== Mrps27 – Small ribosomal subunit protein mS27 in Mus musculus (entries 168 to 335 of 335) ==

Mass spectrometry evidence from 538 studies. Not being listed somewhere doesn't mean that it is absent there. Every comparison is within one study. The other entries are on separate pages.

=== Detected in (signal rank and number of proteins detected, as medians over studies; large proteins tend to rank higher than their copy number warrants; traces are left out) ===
skin fibroblasts — no. 2500 of 5400 (1 study)
tibialis anterior muscle — no. 1900 of 3000 (1 study)
lung tumor — no. 2600 of 5500 (1 study)
macrophages — no. 2600 of 5500 (2 studies, 2500 to 2700)
liver-recruited macrophages — no. 2400 of 4600 (1 study)
aorta — no. 2400 of 4800 (1 study)
cerebral cortex — no. 2800 of 6500 (10 studies, middle half 2500 to 3200)
nucleus accumbens — no. 2600 of 5400 (1 study)
Hoxb8-FL cells — no. 1800 of 2600 (1 study)
prefrontal cortex — no. 2700 of 5600 (4 studies, 1600 to 2900)
midbrain — no. 2500 of 5100 (1 study)
rectus femoris muscle — no. 1800 of 2700 (1 study)
retina — no. 3000 of 6700 (4 studies, 2900 to 5100)
intestine — no. 3200 of 7600 (3 studies, 2200 to 3600)
subcutaneous white adipose tissue — no. 3100 of 7100 (2 studies, 2400 to 3700)
embryonic cerebral cortex — no. 2900 of 6200 (2 studies, 2800 to 2900)
glomeruli — no. 3600 of 9700 (1 study)
calvaria — no. 2500 of 4600 (1 study)
cecum — no. 2400 of 4200 (1 study)
preosteoclasts — no. 2800 of 5600 (1 study)
bone marrow — no. 3200 of 7600 (2 studies, 3100 to 3400)
hippocampus — no. 2600 of 5000 (23 studies, middle half 2400 to 3200)
peritoneal macrophages — no. 3100 of 6800 (1 study)
submandibular gland — no. 2400 of 3900 (1 study)
Paneth cells — no. 2600 of 4600 (1 study)
E0771 cells — no. 3000 of 6000 (1 study)
cortex — no. 2500 of 4200 (1 study)
microglia — no. 3200 of 6800 (4 studies, 2400 to 4300)
paw skin — no. 3200 of 6900 (2 studies, 2700 to 3800)
splenic red pulp macrophages — no. 3100 of 6400 (1 study)
sperm — no. 2700 of 4700 (2 studies, 2100 to 3200)
spleen — no. 3200 of 6600 (11 studies, middle half 2200 to 3400)
brain endothelial cells — no. 2900 of 5500 (3 studies, 1600 to 3300)
full-grown oocytes — no. 2300 of 3400 (1 study)
alveolar macrophages — no. 2500 of 4000 (1 study)
bone marrow monocytes — no. 2500 of 4100 (1 study)
podocytes — no. 3400 of 7400 (1 study)
gonadal white adipocytes — no. 3400 of 7600 (1 study)
neocortex — no. 2800 of 5100 (1 study)
marginal zone B cells — no. 2800 of 4900 (1 study)
splenic marginal zone B cells — no. 2800 of 4900 (1 study)
muscle stem cells — no. 3100 of 5900 (2 studies, 1800 to 4300)
pancreas — no. 3500 of 7400 (2 studies)
Paneth cells (Mus musculus with Salmonella enterica) — no. 2700 of 4600 (1 study)
testis — no. 3500 of 7200 (5 studies, 2100 to 4400)
GT1-7 cells — no. 2500 of 3700 (1 study)
MIN6 cells — no. 3800 of 8300 (1 study)
hypothalamus — no. 3500 of 7100 (3 studies, 3000 to 4300)
striatum — no. 3100 of 5700 (5 studies, 2300 to 3600)
epididymal white adipose tissue — no. 3300 of 6200 (3 studies, 2000 to 3300)
peritoneal mast cells — no. 2900 of 4700 (1 study)
peritoneal exudate cells — no. 2900 of 4700 (1 study)
naive CD8+ T cells — no. 2900 of 4700 (2 studies, 2500 to 3400)
round spermatids — no. 3400 of 6100 (2 studies, 3100 to 3600)
pancreatic islets — no. 4000 of 8400 (3 studies, 3400 to 4700)
cortical astrocytes — no. 3500 of 6500 (1 study)
liver sinusoidal endothelial cells — no. 3600 of 6500 (1 study)
AML cells — no. 3300 of 5600 (1 study)
neural retina — no. 3500 of 6200 (2 studies, 3400 to 3700)
preMegE bone marrow progenitors — no. 3000 of 4200 (1 study)
calvarial osteoblasts — no. 3200 of 4800 (1 study)
lung — no. 4100 of 7300 (8 studies, middle half 3100 to 4900)
pancreatic epithelial cells — no. 3600 of 5400 (1 study)
mast cells — no. 4000 of 6600 (1 study)
thoracic aorta — no. 4500 of 7900 (1 study)
γδT17 cells — no. 4200 of 6100 (1 study)

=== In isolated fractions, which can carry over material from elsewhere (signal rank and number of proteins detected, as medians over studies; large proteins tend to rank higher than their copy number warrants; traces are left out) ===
brown adipose tissue, mitochondria — no. 420 of 4300 (1 study)
brown adipocytes, mitochondria — no. 390 of 3200 (1 study)
macrophages, ribosomes — no. 280 of 1400 (1 study)
mesothelial cells, membranes — no. 650 of 6000 (1 study)
neocortex, 80S ribosomes — no. 420 of 2200 (1 study)
heart, mitochondria — no. 380 of 1500 (4 studies, 310 to 680)
small intestinal epithelial cells, membranes — no. 900 of 6400 (1 study)
kidney, mitochondria — no. 460 of 1600 (1 study)
hepatic stellate cells, membranes — no. 740 of 3900 (1 study)
heart left ventricle, soluble fraction — no. 840 of 3800 (1 study)
primary hepatocytes, insoluble fraction — no. 650 of 2200 (1 study)
gastrocnemius muscle, soluble fraction — no. 1000 of 4300 (1 study)
heart, membranes — no. 1100 of 4900 (1 study)
brain, synaptic vesicles — no. 930 of 3100 (1 study)
embryonic stem cells, nucleus — no. 1400 of 6700 (1 study)
liver, cytoplasm — no. 1400 of 6600 (1 study)
cerebral cortex, synaptoneurosomes — no. 1900 of 8600 (1 study)
bone marrow, membranes — no. 1900 of 8500 (1 study)
C2C12 cells, cytoplasm — no. 1800 of 6900 (1 study)
kidney, nuclear extract — no. 2000 of 7200 (1 study)

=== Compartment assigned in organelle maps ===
mitochondrion — cortical neurons, primary neurons, liver, E14TG2a cells, RAW264.7 cells

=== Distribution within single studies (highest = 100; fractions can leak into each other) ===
kidney 100, thymus 19, lung 19, spleen 16
BV-2 cells 100, cultured microglia 34, microglia 10
kidney 100, liver 86, brain 54
heart 100, kidney 88, liver 88, small intestine 87, down to lung 17
dorsal spinal cord 100, dorsal root ganglion 7, paw skin 6, sciatic nerve 2
fractions of 4T1 cells: motile vesicles 100, blebbisomes 45, 2800 g pellet 16, large extracellular vesicles 5, down to small extracellular vesicles 1

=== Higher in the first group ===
LPS + IL-4 stimulation vs naive, in primary B cells from mouse lymph nodes, activated in culture: 3.5-fold (n=3)
activated vs naive, in primary B cells from mouse lymph nodes: 2-fold (n=3)
LPS and IL-4 (24 h) vs naive, in CD19+ B cells sorted from lymph nodes of adult C57BL/6 mice: 1.5-fold (n=3)
anti-CD40 + IL-4 (40 h) vs naive, in B cells purified from lymph nodes of adult C57BL/6 mice: 1.7-fold (n=3)
anti-IgM + anti-CD40 (40 h) vs naive, in B cells purified from lymph nodes of adult C57BL/6 mice: 1.8-fold (n=3)
anti-IgM + anti-CD40 + IL-4 (40 h) vs naive, in B cells purified from lymph nodes of adult C57BL/6 mice: 1.8-fold (n=3)
anti-IgM + IL-4 (40 h) vs naive, in B cells purified from lymph nodes of adult C57BL/6 mice: 1.8-fold (n=3)
Candida albicans infection (5 days) vs PBS injection, in flow-sorted bone marrow neutrophils of adult mice: 2.4-fold (n=3)
CD3/CD28 activation for 48 h vs non-stimulated, empty vector, in primary CD4+ T cells from mice transduced with an empty vector: 1.6-fold (n=4)
CD3/CD28 stimulation for 48 h vs not stimulated, Foxk1 knockout, in CD8+ T cells from wild-type mice: 1.6-fold (n=4)
CYLD-deficient vs wild-type, day 3 of reprogramming, in mouse embryonic fibroblasts and early iPSC colonies during reprogramming with Yamanaka factors: 1.8-fold (n=3)
CYLD-deficient vs wild-type, day 4 of reprogramming, in mouse embryonic fibroblasts and early iPSC colonies during reprogramming with Yamanaka factors: 1.7-fold (n=3)
CLPP siRNA vs control, both treated with 1.5 mM IMT for 48 h, in mouse embryonic fibroblasts: 1.7-fold (n=4)
cardiac-specific Cox10 knockout vs wild type, in heart of young mice: 1.5-fold (n=5)
Mterf4 knockout vs control, in Percoll-purified mitochondria from hearts of mice: 2.8-fold (n=4)
Lrpprc knockout vs control, in Percoll-purified mitochondria from hearts of mice: 2-fold (n=3)
Lrpprc knockout vs control at 7 weeks of age, in Percoll-purified mitochondria from hearts of mice: 1.7-fold (n=4)
cardiomyocyte Rhot1/2 knockout vs control, at 4 weeks of age, in left ventricular heart tissue of mice with cardiomyocyte-selective Rhot1/2 deletion or controls: 1.6-fold (n=6)
GLP-1RA vs vehicle, in hypothalamus of male diet-induced obese C57BL/6J mice: 1.6-fold (n=5)
GLP-1RA/tesaglitazar conjugate vs vehicle, in hypothalamus of male diet-induced obese C57BL/6J mice: 1.6-fold (n=5)
4 weeks vs 1 week of age, in kidney of C57BL/6J mice: 1.6-fold (n=10)
liver-specific Lonp1 knockout vs wild type, in liver of mice: 1.8-fold (n=3)
long-acting glucagon analogue vs vehicle, chow diet, in liver of mice: 1.5-fold (n=4)
24 h 2D culture of primary hepatocytes vs whole liver, in primary hepatocytes isolated from liver of adult male C57BL/6NTac mice and 2D-cultured vs liver of adult male C57BL/6NTac mice: 2.4-fold (n=8)
zygotene vs leptotene spermatocytes, in sorted male germ cells from mouse testis: 1.5-fold (n=3)
cold (5 °C) vs thermoneutral (30 °C), 3 weeks, in subcutaneous white adipose tissue of male C57BL/6J mice: 2.8-fold (n=5)

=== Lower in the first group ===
DSS colitis day 10 vs healthy, in decellularized extracellular matrix of colon from mice: 2.6-fold (n=5)
Usp30 knockout vs wild type, IL-2 maintained, in in vitro activated cytotoxic T lymphocytes from mouse, maintained in IL-2: 5.2-fold (n=4)
Usp30 knockout vs wild type, both restimulated with anti-CD3 for 4.5 h, in in vitro activated cytotoxic T lymphocytes from mouse, maintained in IL-2: 4.5-fold (n=4)
Usp30 knockout vs wild type, both restimulated with anti-CD3 for 4.5 h plus cycloheximide, in in vitro activated cytotoxic T lymphocytes from mouse, maintained in IL-2: 4.9-fold (n=4)
1.5 mM IMT (48 h) vs untreated control, in mouse embryonic fibroblasts: 1.8-fold (n=4)
120 h vs 0 h, in mouse embryonic stem cell-derived gastruloids: 1.5-fold (n=3)
Polrmt knockout vs control, in Percoll-purified mitochondria from hearts of mice: 1.7-fold (n=9)
Tfam knockout vs control, in Percoll-purified mitochondria from hearts of mice: 2-fold (n=2)
day 4 neutrophils vs day 0 progenitors, control cells, in neutrophils differentiated from mouse Hoxb8 cells for 4 days vs mouse Hoxb8 cell-derived progenitors, before differentiation: 1.7-fold (n=3)
Pam3CSK4 (100 ng/mL, 6 h) vs untreated, in immortalized bone-marrow-derived macrophages from mice: 1.8-fold (n=3)
extracellular Kdo2-lipid A (1 ng/mL, 24 h) vs untreated, in immortalized bone-marrow-derived macrophages from mice: 3.1-fold (n=3)
transfected Kdo2-lipid A (1 ng/mL, 24 h) vs untreated, in immortalized bone-marrow-derived macrophages from mice: 2-fold (n=3)
Pam3CSK4 priming then transfected lipid IVa vs untreated, in immortalized bone-marrow-derived macrophages from mice: 2.9-fold (n=3)
unilateral ureteral obstruction vs sham operation, in kidney of adult mice: 2-fold (n=5)
IMT vs vehicle, both on a chow diet, in liver tissue of adult male C57BL/6N mice on a chow diet: 2.2-fold (n=3)
IMT vs vehicle, both on a high-fat diet, in liver tissue of adult male C57BL/6N mice on a high-fat diet: 2.2-fold (n=3)
IMT vs vehicle, both on a chow diet, in ultrapure mitochondria isolated from liver of adult male C57BL/6N mice on a chow diet: 2.9-fold (n=3)
IMT vs vehicle, both on a high-fat diet, in ultrapure mitochondria isolated from liver of adult male C57BL/6N mice on a high-fat diet: 3.5-fold (n=3)
IL-4 vs untreated, in cultured primary mouse mast cells: 1.6-fold (n=4)
IgE and IL-4 vs untreated, in cultured primary mouse mast cells: 1.9-fold (n=4)
IL-4 and IL-33 vs untreated, in cultured primary mouse mast cells: 1.6-fold (n=4)
tirapazamine-resistant subline (kept in 5 µM tirapazamine) vs parental line, in mouse MH22a hepatoma cells: 1.3-fold (n=3)
postnatal day 5 vs day 2, in oocytes isolated from mouse ovaries: 1.6-fold (n=6)
postnatal day 15 vs day 10, in oocytes isolated from mouse ovaries: 1.7-fold (n=6)

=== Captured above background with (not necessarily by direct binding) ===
UV cross-linked vs non-cross-linked, R6/2 model, in RNA-bound peptides from brain cells of 12-week-old wild-type and R6/2 Huntington's disease model mice: 12-fold (n=5)
Twinkle-APEX2 vs empty vector, in APEX2 proximity-labelling streptavidin pull-downs from mouse C2C12 myoblasts: quantified only in Twinkle-APEX2 (n=3)
Twinkle-K320E-APEX2 vs empty vector, in APEX2 proximity-labelling streptavidin pull-downs from mouse C2C12 myoblasts: quantified only in K320E-APEX2 (n=3)
NET RNA probe pull-down vs FLUC RNA probe pull-down, in lysates of differentiated mouse CAD cells: 2-fold (n=4)
HA ribosome pull-down vs control without HA, after transverse aortic constriction, in TRAP eluates from hearts of RiboTag mice: 2-fold (n=4)
photocatalyst CAT-S labeling vs no-catalyst control, in streptavidin pull-downs of mitochondrial proximity-labeled proteins from dissociated kidney cells of healthy C57BL/6 mice: 3-fold (n=3)
let-7c pull-down vs negative control RNA pull-down, in RNA pull-downs from mouse Neuro-2a cells: quantified only in let-7c (n=3)
let-7c pull-down vs beads alone, in RNA pull-downs from mouse Neuro-2a cells: quantified only in let-7c (n=3)
NET RNA probe pull-down vs FLUC RNA probe pull-down, in lysates of differentiated mouse Neuro-2a cells: 2.1-fold (n=4)
SSBP1 antibody vs PABPC1 antibody, in antibody-guided proximity-labeling pull-downs from mouse RAW264.7 macrophage cells: 2.8-fold (n=3)

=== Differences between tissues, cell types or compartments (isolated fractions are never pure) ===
MoVes vs small EVs, in extracellular vesicles from mouse 4T1 breast cancer cells: 100-fold higher (n=3)
MoVes vs large EVs, in extracellular vesicles from mouse 4T1 breast cancer cells: 18-fold higher (n=3)
dorsal spinal cord vs dorsal root ganglia, in Mus musculus: 15-fold higher (n=6)
heart vs brown adipose tissue, in Mus musculus mitochondria: 1.8-fold lower (n=5)
kidney vs brain, in Mus musculus: 1.8-fold higher (n=2)
liver vs brain, in Mus musculus: 1.6-fold higher (n=2)
lung vs kidney, in Mus musculus: 6.3-fold lower (n=3)
lung vs liver, ZT7, in Mus musculus nuclear extract: 1.7-fold lower (n=3)
lung vs liver, ZT10, in Mus musculus nuclear extract: 3.7-fold lower (n=3)
preCFU-E vs preMegE, both wild type, in Mus musculus: 3-fold higher (n=3)
epithelial cell-enriched fraction vs whole jejunum tissue, in Mus musculus: 1.5-fold higher (n=9)
TIS vs parental cell lysate, in Mus musculus T-cell blasts: quantified only in CD4 T cells (n=3)
exosomes vs parental cell lysate, in Mus musculus T-cell blasts: 230-fold lower (n=3)
TIS vs parental cell lysate, in Mus musculus T-cell blasts: 700-fold lower (n=3)
tendon vs central muscle, in soleus muscle of mice, dissected into parts: 2.2-fold higher (n=4)